Guaifenesin

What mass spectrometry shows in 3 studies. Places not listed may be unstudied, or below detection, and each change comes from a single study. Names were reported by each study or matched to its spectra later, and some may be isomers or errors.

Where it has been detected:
- blood plasma (Homo sapiens) [1 study]
- urine (Homo sapiens) [1 study]
- river water (microbial community) [1 study]